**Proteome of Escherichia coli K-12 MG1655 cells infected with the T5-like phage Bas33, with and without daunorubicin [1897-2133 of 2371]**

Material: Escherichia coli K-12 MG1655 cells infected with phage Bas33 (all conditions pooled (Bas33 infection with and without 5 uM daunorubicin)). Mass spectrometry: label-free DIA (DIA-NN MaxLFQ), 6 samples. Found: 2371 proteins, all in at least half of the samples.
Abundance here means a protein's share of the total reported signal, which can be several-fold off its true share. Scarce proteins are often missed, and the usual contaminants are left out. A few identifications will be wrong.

| rank | symbol | protein | amount (ppm) | detected in |
| --- | --- | --- | --- | --- |
| 1897 | bas33_0085 | DNA primase | 21 | 3/6 |
| 1898 | bas33_0145 | Phage protein | 21 | 3/6 |
| 1899 | fadB | Fatty acid oxidation complex subunit alpha | 21 | 6/6 |
| 1900 | ybcH | Uncharacterized protein YbcH | 21 | 6/6 |
| 1901 | thiB | Thiamine-binding periplasmic protein | 21 | 6/6 |
| 1902 | bas33_0031 | Homing endonuclease | 21 | 3/6 |
| 1903 | lipB | Octanoyltransferase | 21 | 6/6 |
| 1904 | dam | DNA adenine methylase | 21 | 6/6 |
| 1905 | tolA | Tol-Pal system protein TolA | 21 | 6/6 |
| 1906 | rsxB | Ion-translocating oxidoreductase complex subunit B | 21 | 4/6 |
| 1907 | ubiC | Chorismate pyruvate-lyase | 20 | 6/6 |
| 1908 | yafD | UPF0294 protein YafD | 20 | 6/6 |
| 1909 | purT | Formate-dependent phosphoribosylglycinamide formyltransferase | 20 | 6/6 |
| 1910 | mlc | DNA-binding transcriptional repressor Mlc | 20 | 6/6 |
| 1911 | bas33_0186 | Homing endonuclease | 20 | 3/6 |
| 1912 | zapE | Cell division protein ZapE | 20 | 6/6 |
| 1913 | recB | RecBCD enzyme subunit RecB | 20 | 6/6 |
| 1914 | bioH | Pimeloyl-[acyl-carrier protein] methyl ester esterase | 20 | 6/6 |
| 1915 | mazF | Endoribonuclease toxin MazF | 20 | 6/6 |
| 1916 | wecG | UDP-N-acetyl-D-mannosaminuronic acid transferase | 20 | 6/6 |
| 1917 | mscK | Mechanosensitive channel MscK | 20 | 6/6 |
| 1918 | btuD | Vitamin B12 import ATP-binding protein BtuD | 20 | 6/6 |
| 1919 | yddE | Uncharacterized isomerase YddE | 20 | 6/6 |
| 1920 | yiiQ | Uncharacterized protein YiiQ | 20 | 6/6 |
| 1921 | pabA | Aminodeoxychorismate synthase component 2 | 20 | 6/6 |
| 1922 | cysD | Sulfate adenylyltransferase subunit 2 | 20 | 6/6 |
| 1923 | bas33_0111 | Uncharacterized protein | 20 | 3/6 |
| 1924 | hdfR | HTH-type transcriptional regulator HdfR | 20 | 6/6 |
| 1925 | yjgH | RutC family protein YjgH | 20 | 6/6 |
| 1926 | ycaP | UPF0702 transmembrane protein YcaP | 20 | 6/6 |
| 1927 | nanM | N-acetylneuraminate epimerase | 20 | 6/6 |
| 1928 | ykgF | Uncharacterized electron transport protein YkgF | 20 | 6/6 |
| 1929 | yhdP | Intermembrane phospholipid transporter YhdP | 19 | 6/6 |
| 1930 | rssA | NTE family protein RssA | 19 | 6/6 |
| 1931 | entE | Enterobactin synthase component E | 19 | 6/6 |
| 1932 | iclR | Transcriptional repressor IclR | 19 | 6/6 |
| 1933 | waaS | Lipopolysaccharide core biosynthesis protein WaaS | 19 | 6/6 |
| 1934 | xerC | Tyrosine recombinase XerC | 19 | 5/6 |
| 1935 | fdoI | Formate dehydrogenase, cytochrome b556(fdo) subunit | 19 | 6/6 |
| 1936 | dnaE | DNA polymerase III subunit alpha | 19 | 6/6 |
| 1937 | sapB | Putrescine export system permease protein SapB | 19 | 6/6 |
| 1938 | uacR | Putative uric acid sigma-54-dependent transcriptional regulator UacR | 19 | 6/6 |
| 1939 | eutM | Bacterial microcompartment shell protein EutM | 19 | 6/6 |
| 1940 | yaeQ | Uncharacterized protein YaeQ | 19 | 6/6 |
| 1941 | priC | Replication restart protein PriC | 19 | 6/6 |
| 1942 | leuD | 3-isopropylmalate dehydratase small subunit | 19 | 6/6 |
| 1943 | hexR | HTH-type transcriptional regulator HexR | 19 | 6/6 |
| 1944 | trpGD | Bifunctional protein TrpGD | 19 | 6/6 |
| 1945 | ynfE | Putative dimethyl sulfoxide reductase chain YnfE | 19 | 6/6 |
| 1946 | yccS | Inner membrane protein YccS | 19 | 5/6 |
| 1947 | xynR | HTH-type transcriptional regulator XynR | 19 | 6/6 |
| 1948 | fadJ | Fatty acid oxidation complex subunit alpha | 19 | 6/6 |
| 1949 | cobT | Nicotinate-nucleotide--dimethylbenzimidazole phosphoribosyltransferase | 19 | 6/6 |
| 1950 | yfhG | Uncharacterized protein YfhG | 19 | 6/6 |
| 1951 | csdA | Cysteine desulfurase CsdA | 19 | 6/6 |
| 1952 | yfeD | Uncharacterized protein YfeD | 19 | 6/6 |
| 1953 | ynjB | Protein YnjB | 19 | 6/6 |
| 1954 | yejM | Inner membrane protein YejM | 19 | 6/6 |
| 1955 | nrfA | Cytochrome c-552 | 19 | 6/6 |
| 1956 | ykgE | Uncharacterized protein YkgE | 19 | 6/6 |
| 1957 | priA | Replication restart protein PriA | 19 | 6/6 |
| 1958 | dusB | tRNA-dihydrouridine synthase B | 19 | 6/6 |
| 1959 | waaJ | Lipopolysaccharide 1,2-glucosyltransferase | 19 | 6/6 |
| 1960 | dppC | Dipeptide transport system permease protein DppC | 18 | 6/6 |
| 1961 | garK | Glycerate 2-kinase | 18 | 6/6 |
| 1962 | yqeG | Inner membrane transport protein YqeG | 18 | 6/6 |
| 1963 | ddpA | Probable D,D-dipeptide-binding periplasmic protein DdpA | 18 | 6/6 |
| 1964 | folM | Dihydromonapterin reductase | 18 | 6/6 |
| 1965 | astA | Arginine N-succinyltransferase | 18 | 6/6 |
| 1966 | menD | 2-succinyl-5-enolpyruvyl-6-hydroxy-3-cyclohexene-1-carboxylate synthase | 18 | 6/6 |
| 1967 | yahJ | Uncharacterized protein YahJ | 18 | 6/6 |
| 1968 | acpS | Holo-[acyl-carrier-protein] synthase | 18 | 6/6 |
| 1969 | dsbB | Disulfide bond formation protein B | 18 | 6/6 |
| 1970 | cyaA | Adenylate cyclase | 18 | 6/6 |
| 1971 | purE | N5-carboxyaminoimidazole ribonucleotide mutase | 18 | 6/6 |
| 1972 | glnD | Bifunctional uridylyltransferase/uridylyl-removing enzyme | 18 | 6/6 |
| 1973 | bas33_0020 | Baseplate hub protein | 18 | 3/6 |
| 1974 | clpS | ATP-dependent Clp protease adapter protein ClpS | 18 | 5/6 |
| 1975 | treF | Cytoplasmic trehalase | 18 | 6/6 |
| 1976 | cmoM | tRNA 5-carboxymethoxyuridine methyltransferase | 18 | 6/6 |
| 1977 | nmpC | Putative outer membrane porin protein NmpC | 18 | 6/6 |
| 1978 | phrB | Deoxyribodipyrimidine photo-lyase | 18 | 6/6 |
| 1979 | asnC | Regulatory protein AsnC | 18 | 6/6 |
| 1980 | pldB | Lysophospholipase L2 | 18 | 6/6 |
| 1981 | ybjI | 5-amino-6-(5-phospho-D-ribitylamino)uracil phosphatase YbjI | 18 | 6/6 |
| 1982 | dcm | DNA-cytosine methyltransferase | 17 | 6/6 |
| 1983 | yegH | UPF0053 protein YegH | 17 | 6/6 |
| 1984 | ubiB | Probable protein kinase UbiB | 17 | 6/6 |
| 1985 | cutA | Divalent-cation tolerance protein CutA | 17 | 6/6 |
| 1986 | yjiE | HTH-type transcriptional regulator YjiE | 17 | 6/6 |
| 1987 | atoC | Regulatory protein AtoC | 17 | 6/6 |
| 1988 | mdtA | Multidrug resistance protein MdtA | 17 | 6/6 |
| 1989 | ybhP | Uncharacterized protein YbhP | 17 | 6/6 |
| 1990 | macA | Macrolide export protein MacA | 17 | 6/6 |
| 1991 | fecA | Fe(3+) dicitrate transport protein FecA | 17 | 6/6 |
| 1992 | ydiZ | Uncharacterized protein YdiZ | 17 | 6/6 |
| 1993 | mscM | Miniconductance mechanosensitive channel MscM | 17 | 6/6 |
| 1994 | pmrD | Signal transduction protein PmrD | 17 | 6/6 |
| 1995 | narY | Respiratory nitrate reductase 2 beta chain | 17 | 6/6 |
| 1996 | btuF | Vitamin B12-binding protein | 17 | 6/6 |
| 1997 | punC | Purine nucleoside transporter | 17 | 6/6 |
| 1998 | edd | Phosphogluconate dehydratase | 17 | 6/6 |
| 1999 | dctR | HTH-type transcriptional regulator DctR | 17 | 6/6 |
| 2000 | ygeX | Diaminopropionate ammonia-lyase | 17 | 6/6 |
| 2001 | ccp | Cytochrome c peroxidase Ccp | 17 | 6/6 |
| 2002 | recG | ATP-dependent DNA helicase RecG | 17 | 6/6 |
| 2003 | envZ | Sensor histidine kinase EnvZ | 16 | 6/6 |
| 2004 | hda | DnaA regulatory inactivator Hda | 16 | 6/6 |
| 2005 | bas33_0012 | Tail completion protein | 16 | 3/6 |
| 2006 | lapA | Lipopolysaccharide assembly protein A | 16 | 6/6 |
| 2007 | ydcK | Uncharacterized acetyltransferase YdcK | 16 | 6/6 |
| 2008 | kgtP | Alpha-ketoglutarate permease | 16 | 6/6 |
| 2009 | gltL | Glutamate/aspartate import ATP-binding protein GltL | 16 | 6/6 |
| 2010 | ilvA | L-threonine dehydratase biosynthetic IlvA | 16 | 6/6 |
| 2011 | menE | 2-succinylbenzoate--CoA ligase | 16 | 6/6 |
| 2012 | rsmJ | Ribosomal RNA small subunit methyltransferase J | 16 | 6/6 |
| 2013 | nudB | Dihydroneopterin triphosphate diphosphatase | 16 | 6/6 |
| 2014 | waaU | Putative lipopolysaccharide heptosyltransferase 4 | 16 | 6/6 |
| 2015 | ydiY | Uncharacterized protein YdiY | 16 | 6/6 |
| 2016 | betA | Oxygen-dependent choline dehydrogenase | 16 | 6/6 |
| 2017 | malF | Maltose/maltodextrin transport system permease protein MalF | 16 | 6/6 |
| 2018 | pabB | Aminodeoxychorismate synthase component 1 | 16 | 6/6 |
| 2019 | lpxL | Lipid A biosynthesis lauroyltransferase | 16 | 6/6 |
| 2020 | ydiH | Uncharacterized protein YdiH | 16 | 6/6 |
| 2021 | gcvA | Glycine cleavage system transcriptional activator | 16 | 6/6 |
| 2022 | bas33_0136 | Phage protein | 16 | 3/6 |
| 2023 | dcuC | Anaerobic C4-dicarboxylate transporter DcuC | 16 | 6/6 |
| 2024 | lrhA | Probable HTH-type transcriptional regulator LrhA | 16 | 6/6 |
| 2025 | bas33_0162 | Uncharacterized protein | 16 | 3/6 |
| 2026 | cohE | Prophage repressor CohE | 16 | 6/6 |
| 2027 | rimI | [Ribosomal protein bS18]-alanine N-acetyltransferase | 16 | 6/6 |
| 2028 | waaB | Lipopolysaccharide 1,6-galactosyltransferase | 16 | 6/6 |
| 2029 | argD | Acetylornithine/succinyldiaminopimelate aminotransferase | 16 | 6/6 |
| 2030 | leuB | 3-isopropylmalate dehydrogenase | 16 | 6/6 |
| 2031 | ygbI | Uncharacterized HTH-type transcriptional regulator YgbI | 15 | 6/6 |
| 2032 | ybdG | Mechanosensing system component YbdG | 15 | 6/6 |
| 2033 | patA | Putrescine aminotransferase | 15 | 6/6 |
| 2034 | cdh | CDP-diacylglycerol pyrophosphatase | 15 | 6/6 |
| 2035 | wecF | TDP-N-acetylfucosamine:lipid II N-acetylfucosaminyltransferase | 15 | 6/6 |
| 2036 | ybcL | UPF0098 protein YbcL | 15 | 6/6 |
| 2037 | prpD | 2-methylcitrate dehydratase | 15 | 6/6 |
| 2038 | lptM | LPS-assembly lipoprotein LptM | 15 | 6/6 |
| 2039 | ygiS | Probable deoxycholate-binding periplasmic protein YgiS | 15 | 5/6 |
| 2040 | ubiX | Flavin prenyltransferase UbiX | 15 | 6/6 |
| 2041 | rsxC | Ion-translocating oxidoreductase complex subunit C | 15 | 6/6 |
| 2042 | sfsA | Sugar fermentation stimulation protein A | 15 | 6/6 |
| 2043 | fldB | Flavodoxin 2 | 15 | 6/6 |
| 2044 | torR | TorCAD operon transcriptional regulatory protein TorR | 15 | 6/6 |
| 2045 | yciW | Uncharacterized protein YciW | 15 | 6/6 |
| 2046 | lysA | Diaminopimelate decarboxylase | 15 | 6/6 |
| 2047 | yajI | Uncharacterized lipoprotein YajI | 15 | 6/6 |
| 2048 | fimG | Protein FimG | 15 | 6/6 |
| 2049 | truC | tRNA pseudouridine synthase C | 15 | 6/6 |
| 2050 | relB | Antitoxin RelB | 15 | 6/6 |
| 2051 | yjjG | Pyrimidine 5'-nucleotidase YjjG | 15 | 6/6 |
| 2052 | narZ | Respiratory nitrate reductase 2 alpha chain | 15 | 6/6 |
| 2053 | ccmE | Cytochrome c-type biogenesis protein CcmE | 15 | 6/6 |
| 2054 | bluR | HTH-type transcriptional repressor BluR | 15 | 6/6 |
| 2055 | dsbE | Thiol:disulfide interchange protein DsbE | 15 | 6/6 |
| 2056 | dgcP | Diguanylate cyclase DgcP | 15 | 6/6 |
| 2057 | ccmH | Cytochrome c-type biogenesis protein CcmH | 15 | 6/6 |
| 2058 | rsmF | Ribosomal RNA small subunit methyltransferase F | 15 | 6/6 |
| 2059 | mobA | Molybdenum cofactor guanylyltransferase | 15 | 6/6 |
| 2060 | kup | Low affinity potassium transport system protein Kup | 15 | 6/6 |
| 2061 | yrfF | Putative membrane protein IgaA homolog | 14 | 6/6 |
| 2062 | topB | DNA topoisomerase 3 | 14 | 6/6 |
| 2063 | frlR | Probable fructoselysine utilization operon transcriptional repressor | 14 | 6/6 |
| 2064 | ymgA | Probable two-component-system connector protein YmgA | 14 | 6/6 |
| 2065 | yjiN | Uncharacterized protein YjiN | 14 | 6/6 |
| 2066 | srlR | Glucitol operon repressor | 14 | 6/6 |
| 2067 | zntR | HTH-type transcriptional regulator ZntR | 14 | 6/6 |
| 2068 | malZ | Maltodextrin glucosidase | 14 | 6/6 |
| 2069 | hrpB | ATP-dependent RNA helicase HrpB | 14 | 6/6 |
| 2070 | phoE | Outer membrane porin PhoE | 14 | 6/6 |
| 2071 | lnt | Apolipoprotein N-acyltransferase | 14 | 6/6 |
| 2072 | pdeB | Probable cyclic di-GMP phosphodiesterase PdeB | 14 | 6/6 |
| 2073 | argB | Acetylglutamate kinase | 14 | 6/6 |
| 2074 | holA | DNA polymerase III subunit delta | 14 | 6/6 |
| 2075 | fadI | 3-ketoacyl-CoA thiolase FadI | 14 | 6/6 |
| 2076 | glcF | Glycolate oxidase iron-sulfur subunit | 14 | 6/6 |
| 2077 | yniB | Uncharacterized protein YniB | 14 | 6/6 |
| 2078 | comR | HTH-type transcriptional repressor ComR | 14 | 6/6 |
| 2079 | ybiU | Uncharacterized protein YbiU | 13 | 6/6 |
| 2080 | rnlA | mRNA endoribonuclease toxin LS | 13 | 6/6 |
| 2081 | thpR | RNA 2',3'-cyclic phosphodiesterase | 13 | 6/6 |
| 2082 | bas33_0015 | Minor tail protein | 13 | 3/6 |
| 2083 | glnL | Sensory histidine kinase/phosphatase NtrB | 13 | 6/6 |
| 2084 | ugpC | sn-glycerol-3-phosphate import ATP-binding protein UgpC | 13 | 6/6 |
| 2085 | dppB | Dipeptide transport system permease protein DppB | 13 | 6/6 |
| 2086 | yegR | Uncharacterized protein YegR | 13 | 6/6 |
| 2087 | pdeK | Probable cyclic di-GMP phosphodiesterase PdeK | 13 | 6/6 |
| 2088 | holB | DNA polymerase III subunit delta' | 13 | 6/6 |
| 2089 | kdpE | KDP operon transcriptional regulatory protein KdpE | 13 | 6/6 |
| 2090 | selU | tRNA 2-selenouridine synthase | 13 | 6/6 |
| 2091 | recC | RecBCD enzyme subunit RecC | 13 | 6/6 |
| 2092 | qseB | Transcriptional regulatory protein QseB | 13 | 5/6 |
| 2093 | bdcR | HTH-type transcriptional repressor BdcR | 13 | 6/6 |
| 2094 | ybhS | Probable multidrug ABC transporter permease YbhS | 13 | 6/6 |
| 2095 | yqiA | Esterase YqiA | 13 | 6/6 |
| 2096 | smrA | Probable DNA endonuclease SmrA | 13 | 6/6 |
| 2097 | yagH | Putative beta-xylosidase | 13 | 6/6 |
| 2098 | cysA | Sulfate/thiosulfate import ATP-binding protein CysA | 13 | 6/6 |
| 2099 | glrR | Transcriptional regulatory protein GlrR | 13 | 6/6 |
| 2100 | mhpR | DNA-binding transcriptional activator MhpR | 13 | 6/6 |
| 2101 | mdtK | Multidrug resistance protein MdtK | 13 | 6/6 |
| 2102 | metI | D-methionine transport system permease protein MetI | 13 | 6/6 |
| 2103 | sdhC | Succinate dehydrogenase cytochrome b556 subunit | 13 | 6/6 |
| 2104 | rbbA | Ribosome-associated ATPase | 13 | 6/6 |
| 2105 | acpH | Acyl carrier protein phosphodiesterase | 13 | 6/6 |
| 2106 | clcA | H(+)/Cl(-) exchange transporter ClcA | 12 | 6/6 |
| 2107 | gntK | Thermoresistant gluconokinase | 12 | 4/6 |
| 2108 | hemF | Oxygen-dependent coproporphyrinogen-III oxidase | 12 | 6/6 |
| 2109 | gluQ | Glutamyl-Q tRNA(Asp) synthetase | 12 | 6/6 |
| 2110 | yejA | Uncharacterized protein YejA | 12 | 6/6 |
| 2111 | fimD | Outer membrane usher protein FimD | 12 | 6/6 |
| 2112 | yibA | Protein YibA | 12 | 6/6 |
| 2113 | yedI | Inner membrane protein YedI | 12 | 6/6 |
| 2114 | ogt | Methylated-DNA--protein-cysteine methyltransferase | 12 | 6/6 |
| 2115 | glcD | Glycolate oxidase subunit GlcD | 12 | 6/6 |
| 2116 | ycfL | Uncharacterized protein YcfL | 12 | 6/6 |
| 2117 | uspC | Universal stress protein C | 12 | 6/6 |
| 2118 | yfiC | tRNA1(Val) (adenine(37)-N6)-methyltransferase | 12 | 6/6 |
| 2119 | guaD | Guanine deaminase | 12 | 6/6 |
| 2120 | yehX | Glycine betaine uptake system ATP-binding protein YehX | 12 | 6/6 |
| 2121 | phnO | Aminoalkylphosphonate N-acetyltransferase | 12 | 6/6 |
| 2122 | yoaC | Uncharacterized protein YoaC | 12 | 6/6 |
| 2123 | yggU | UPF0235 protein YggU | 12 | 6/6 |
| 2124 | yicN | Uncharacterized protein YicN | 12 | 6/6 |
| 2125 | hemA | Glutamyl-tRNA reductase | 12 | 6/6 |
| 2126 | bas33_0157 | Phage protein | 12 | 3/6 |
| 2127 | barA | Signal transduction histidine-protein kinase BarA | 12 | 6/6 |
| 2128 | dosC | Diguanylate cyclase DosC | 12 | 6/6 |
| 2129 | mltC | Membrane-bound lytic murein transglycosylase C | 12 | 6/6 |
| 2130 | nfrA | Bacteriophage adsorption protein A | 12 | 6/6 |
| 2131 | fetB | Probable iron export permease protein FetB | 12 | 6/6 |
| 2132 | mngR | Mannosyl-D-glycerate transport/metabolism system repressor MngR | 12 | 6/6 |
| 2133 | rpoH | RNA polymerase sigma factor RpoH | 12 | 6/6 |